## Eif3f (Eukaryotic translation initiation factor 3 subunit F), Mus musculus (entries 1 to 228 of 457)

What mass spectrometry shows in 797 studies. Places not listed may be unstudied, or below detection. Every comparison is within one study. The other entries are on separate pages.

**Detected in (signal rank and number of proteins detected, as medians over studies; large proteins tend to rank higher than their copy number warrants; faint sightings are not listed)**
granulosa cells [#160 of 3200 (1 study)]
pancreatic cancer organoids [#260 of 5100 (1 study)]
Ba/F3 cells [#280 of 4900 (3 studies, 270 to 420)]
head [#300 of 5800 (1 study)]
pancreatic epithelial cells [#300 of 5400 (1 study)]
AML cells [#330 of 5600 (1 study)]
lacrimal gland [#170 of 1500 (1 study)]
neocortex [#330 of 5100 (1 study)]
activated splenocytes [#330 of 5000 (1 study)]
lung adenocarcinoma cells [#350 of 5500 (1 study)]
small cell lung cancer cells [#360 of 5700 (1 study)]
mammary xenograft tumor (Homo sapiens with Mus musculus) [#440 of 8100 (1 study)]
somites [#430 of 7500 (1 study)]
activated B cells [#460 of 7800 (2 studies, 430 to 490)]
anterior presomitic mesoderm [#460 of 7500 (1 study)]
thymus [#510 of 7800 (3 studies, 460 to 870)]
LM3 cells [#440 of 5800 (1 study)]
posterior presomitic mesoderm [#520 of 7400 (1 study)]
gastruloids [#430 of 5000 (1 study)]
blood progenitor cells [#560 of 8300 (1 study)]
neuroblastoma tumor [#570 of 8200 (2 studies, 360 to 770)]
activated T cells [#310 of 2300 (1 study)]
T-cell blasts [#420 of 4100 (1 study)]
iKras PDAC cells [#480 of 5100 (1 study)]
Hoxb8 progenitor cells [#470 of 4800 (1 study)]
pancreatic beta cells [#350 of 2700 (2 studies, 240 to 460)]
CD8+ T cells [#550 of 6500 (15 studies, middle half 430 to 930)]
BV-2 cells [#530 of 6000 (5 studies, 400 to 620)]
CD4+ T cells [#530 of 6100 (9 studies, middle half 460 to 1100)]
neural stem cells [#440 of 4000 (3 studies, 300 to 800)]
cytotoxic T cells [#560 of 6600 (5 studies, 440 to 700)]
IMG microglial cells [#610 of 7700 (2 studies, 580 to 630)]
MutuDC cells [#550 of 6400 (1 study)]
mIMCD-3 cells [#510 of 5100 (2 studies, 430 to 580)]
embryonic stem cells [#500 of 4900 (26 studies, middle half 380 to 660)]
immortalized bone marrow-derived macrophages [#510 of 5100 (3 studies, 370 to 940)]
pancreatic cancer cells [#620 of 7100 (1 study)]
hematopoietic stem cells [#530 of 5100 (2 studies, 410 to 640)]
Neuro-2a cells [#530 of 5200 (4 studies, 370 to 650)]
hematopoietic progenitor cells [#600 of 6600 (1 study)]
forearm bone [#590 of 6400 (1 study)]
pancreas [#520 of 4800 (4 studies, 320 to 1000)]
Th2 cells [#630 of 7200 (2 studies, 16 to 1300)]
hepatoma cells [#700 of 8600 (1 study)]
C2C12 cells [#590 of 6100 (2 studies, 570 to 620)]
preosteoclasts [#570 of 5600 (1 study)]
MPC3 cells [#390 of 2500 (1 study)]
fibroblasts [#620 of 6400 (2 studies, 430 to 810)]
kidney medullary cells [#510 of 4200 (1 study)]
CLU177 cells [#500 of 4100 (1 study)]
retinal progenitor cells [#540 of 4700 (1 study)]
Pfa1 cells [#520 of 4100 (1 study)]
distal colon [#620 of 6000 (1 study)]
embryonic cerebral cortex [#640 of 6200 (2 studies, 620 to 660)]
primary myoblasts [#590 of 5000 (2 studies, 380 to 800)]
pluripotent stem cells [#690 of 7000 (1 study)]
Hepa 1-6 cells [#650 of 6100 (2 studies, 560 to 740)]
cortical projection neurons [#320 of 1400 (1 study)]
neural progenitor cells [#400 of 2400 (3 studies, 300 to 580)]
pre-B cells [#460 of 3000 (2 studies, 450 to 470)]
pelvis [#660 of 6100 (1 study)]
spermatocytes [#700 of 7000 (1 study)]
calvaria [#570 of 4600 (1 study)]
bEnd.3 cells [#620 of 5300 (2 studies, 470 to 780)]
Paneth cells (Mus musculus with Salmonella enterica) [#580 of 4600 (1 study)]
embryonic fibroblasts [#600 of 4800 (26 studies, middle half 500 to 870)]
monocytic MDSCs [#380 of 1900 (1 study)]
hippocampal neurons [#760 of 7300 (2 studies, 640 to 880)]
activated CD4+ T cells [#610 of 4600 (2 studies, 580 to 640)]
AML12 cells [#570 of 4100 (3 studies, 560 to 570)]
NIH-3T3 cells [#590 of 4300 (9 studies, middle half 390 to 1000)]
proximal colon [#700 of 5900 (1 study)]
preCFU-E bone marrow progenitors [#600 of 4400 (1 study)]
CT26 cells [#420 of 2100 (1 study)]
tail tendon [#440 of 2300 (1 study)]
spleen T cells [#530 of 3300 (1 study)]
Paneth cells [#620 of 4600 (1 study)]
bone marrow inflammatory monocytes [#760 of 6700 (1 study)]
renal proximal tubule cells [#420 of 2000 (1 study)]
glomeruli [#920 of 9700 (1 study)]
pericytes [#670 of 5000 (1 study)]
ovary [#800 of 6900 (2 studies, 620 to 980)]
B16 cells [#720 of 5600 (1 study)]
immortalized macrophages [#570 of 3400 (2 studies, 410 to 730)]
paw skin [#810 of 6900 (2 studies, 740 to 870)]
NCU10K cells [#590 of 3600 (1 study)]
mammary tumor cells [#520 of 2800 (2 studies, 430 to 620)]
bone marrow [#670 of 4400 (4 studies, 510 to 790)]
spleen [#780 of 6100 (13 studies, middle half 630 to 1000)]
embryo head [#870 of 7400 (1 study)]
pancreatic islets [#760 of 5700 (6 studies, 690 to 1200)]
MIN6 cells [#760 of 5600 (2 studies, 340 to 1200)]
natural killer cells [#690 of 4600 (2 studies, 390 to 990)]
intestinal organoids [#690 of 4600 (3 studies, 660 to 930)]
midbrain [#740 of 5100 (1 study)]
BMA3.1A7 cells [#790 of 5500 (1 study)]
NSC-34 cells [#850 of 6300 (1 study)]
calvarial osteoblasts [#740 of 4800 (1 study)]
round spermatids [#850 of 6100 (2 studies, 730 to 960)]
submandibular gland [#680 of 3900 (1 study)]
lens fiber cells [#530 of 2300 (1 study)]
alveolar type 2 cells [#680 of 3700 (1 study)]
femur [#680 of 3700 (2 studies, 640 to 720)]
peritoneal macrophages [#920 of 6800 (1 study)]
Hoxb8-FL cells [#580 of 2600 (1 study)]
blastocyst [#740 of 4200 (5 studies, 490 to 950)]
C2C12 myotubes [#690 of 3700 (4 studies, 670 to 910)]
spermatogonia [#890 of 5900 (2 studies, 600 to 1200)]
jejunum [#860 of 5400 (3 studies, 630 to 3200)]
RAW264.7 cells [#720 of 3800 (6 studies, 640 to 1100)]
adipose tissue [#950 of 6500 (1 study)]
muscle satellite cells [#610 of 2700 (1 study)]
testis [#880 of 5500 (8 studies, middle half 710 to 1100)]
spinal cord stem cell cultures [#830 of 4900 (1 study)]
reticulocytes [#530 of 2000 (1 study)]
bone marrow pro/pre-B cells [#770 of 4200 (1 study)]
preMegE bone marrow progenitors [#780 of 4200 (1 study)]
γδT17 cells [#940 of 6100 (1 study)]
large intestine [#1000 of 7300 (1 study)]
leukemia stem cells [#950 of 6100 (2 studies, 620 to 1300)]
inhibitory forebrain neurons [#750 of 3800 (1 study)]
Y1 cells [#720 of 3400 (1 study)]
forepaw [#730 of 3500 (1 study)]
GT1-7 cells [#750 of 3700 (1 study)]
LLC cells [#910 of 5500 (1 study)]
embryo [#910 of 5400 (2 studies, 280 to 1500)]
liver-recruited macrophages [#840 of 4600 (1 study)]
Hoxb8-derived neutrophils [#780 of 3900 (1 study)]
lymph node fibroblastic reticular cells [#660 of 2800 (1 study)]
gonadal white adipocytes [#1100 of 7600 (1 study)]
ileum [#780 of 3800 (2 studies, 520 to 1000)]
N9 microglia [#1000 of 6300 (1 study)]
spinal cord macrophages [#1200 of 8400 (1 study)]
ML-1 cells [#1100 of 7000 (1 study)]
marginal zone B cells [#900 of 4900 (1 study)]
lineage-negative bone marrow cells [#820 of 4000 (1 study)]
splenic marginal zone B cells [#900 of 4900 (1 study)]
fetal liver HSPCs [#800 of 3800 (1 study)]
skin [#680 of 2700 (3 studies, 640 to 780)]
stomach [#1100 of 7700 (3 studies, 970 to 1200)]
lung fibroblasts [#1100 of 7100 (1 study)]
naive CD4+ T cells [#780 of 3500 (4 studies, 700 to 840)]
back skin [#790 of 3600 (1 study)]
gonadal adipose tissue [#1100 of 6400 (1 study)]
cortical cultures (Mus musculus with Human alphaherpesvirus 1) [#860 of 4100 (1 study)]
kidney glomerulus [#1300 of 8800 (1 study)]
bone marrow monocytes [#860 of 4100 (1 study)]
spinal cord neural stem cells [#990 of 5400 (1 study)]
lung tumor [#960 of 5000 (2 studies, 770 to 1100)]
C2C12 myoblasts [#560 of 1700 (1 study)]
hippocampal CA pyramidal cell layer [#840 of 3800 (1 study)]
3T3-L1 adipocytes [#750 of 3000 (1 study)]
cortical neurons [#960 of 4900 (9 studies, middle half 850 to 1200)]
alveolar macrophages [#880 of 4000 (1 study)]
cardiac outflow tract [#1100 of 6200 (1 study)]
cortical cultures [#720 of 2700 (2 studies, 600 to 850)]
reprogrammed hepatocytes [#870 of 3800 (1 study)]
cultured microglia [#1200 of 7000 (1 study)]
splenic red pulp macrophages [#1100 of 6400 (1 study)]
T cells [#1000 of 5100 (4 studies, 490 to 1400)]
lymph node T cells [#1200 of 7000 (1 study)]
astrocytes [#1200 of 6800 (2 studies, 1000 to 1300)]
mixed forebrain culture [#820 of 3300 (1 study)]
peripheral nerve [#780 of 2900 (1 study)]
subcutaneous adipose tissue [#1100 of 6200 (2 studies, 1100 to 1200)]
dorsal root ganglion [#1300 of 7900 (3 studies, 1100 to 2800)]
J774A.1 cells [#1100 of 5900 (1 study)]
cortical neurons (Mus musculus with West Nile virus) [#1000 of 4800 (1 study)]
naive CD8+ T cells [#1000 of 4700 (2 studies, 900 to 1100)]
dentate gyrus granule cell layer [#910 of 3700 (1 study)]
bone marrow stromal cells [#420 of 800 (1 study)]
primary neurons [#1400 of 9200 (1 study)]
visceral adipose tissue [#1200 of 6300 (2 studies)]
osteoclasts [#880 of 3400 (1 study)]
prostate [#840 of 3100 (2 studies, 810 to 870)]
KPK cells [#920 of 3700 (1 study)]
skin fibroblasts [#1100 of 5400 (1 study)]
E0771 cells [#1200 of 6000 (1 study)]
MEF cells [#1100 of 5100 (1 study)]
B cells [#1200 of 6000 (3 studies, 800 to 1800)]
peritoneal mast cells [#1100 of 4700 (1 study)]
tenocytes [#1200 of 6200 (1 study)]
lens [#860 of 3100 (2 studies, 750 to 980)]
gastrocnemius muscle [#960 of 3800 (4 studies, 700 to 1700)]
KP-1 cells [#950 of 3600 (1 study)]
mast cells [#1300 of 6600 (1 study)]
Hoxb8-derived macrophages [#1100 of 5100 (2 studies, 440 to 1800)]
morula [#780 of 2400 (4 studies, 450 to 1200)]
bone marrow-derived macrophages [#950 of 3600 (13 studies, middle half 820 to 1300)]
RAW264.7 cells (Mus musculus with Streptococcus suis) [#850 of 2800 (1 study)]
colon (Mus musculus with Citrobacter rodentium) [#1100 of 4700 (1 study)]
primary hepatocytes [#1100 of 4900 (2 studies, 970 to 1300)]
subcutaneous white adipose tissue [#1300 of 6100 (3 studies, 1200 to 1500)]
Th17 cells [#1100 of 4600 (2 studies, 610 to 1600)]
pancreatic ductal adenocarcinoma xenograft (Homo sapiens with Mus musculus) [#870 of 2800 (1 study)]
hepatocytes [#1000 of 3900 (5 studies, 510 to 2100)]
CGR8 cells [#1300 of 6000 (1 study)]
skeletal muscle fibers [#720 of 1800 (1 study)]
microglia [#1300 of 5600 (10 studies, middle half 960 to 1500)]
colon [#980 of 3300 (12 studies, middle half 810 to 1100)]
cardiac endothelial cells [#790 of 2100 (1 study)]
liver [#1200 of 4800 (90 studies, middle half 1000 to 1400)]
colon crypt stem cells [#690 of 1600 (1 study)]
peritoneal exudate cells [#1200 of 4700 (1 study)]
muscle stem cells [#1300 of 5900 (2 studies, 1200 to 1500)]
cortical thymic epithelial cells [#950 of 2900 (1 study)]
rectus femoris muscle [#910 of 2700 (1 study)]
cochlea [#630 of 1300 (1 study)]
TtT/GF cells [#780 of 2000 (1 study)]
lung [#1300 of 5000 (21 studies, middle half 1200 to 1600)]
soleus muscle [#1200 of 4800 (5 studies, 750 to 1700)]
podocytes [#1300 of 5500 (2 studies)]
sublingual gland [#1100 of 3900 (1 study)]
B16-F10 cells [#1600 of 7400 (1 study)]
epididymal white adipose tissue [#1300 of 4800 (5 studies, 300 to 2400)]
macrophages [#1300 of 5500 (2 studies, 570 to 2100)]
8-cell embryo [#1100 of 3900 (2 studies, 990 to 1300)]
cortico-hippocampal neurons [#1100 of 3800 (1 study)]
brown adipose tissue [#1200 of 4500 (10 studies, middle half 1100 to 1500)]
left ventricle [#1300 of 4800 (5 studies, 980 to 1400)]
spleen B cells [#1400 of 5900 (2 studies, 1100 to 1700)]
nucleus accumbens [#1400 of 5400 (1 study)]
germinal vesicle oocytes [#1100 of 3800 (2 studies, 1100 to 1200)]
EpH4 cells [#790 of 1800 (1 study)]
splenic CD4+ T cells [#770 of 1700 (1 study)]
hypothalamus [#1500 of 6200 (6 studies, 890 to 1800)]
bone marrow-derived macrophages (Mus musculus with Mycobacterium avium) [#880 of 2100 (1 study)]
heart infarct border zone [#1000 of 2900 (1 study)]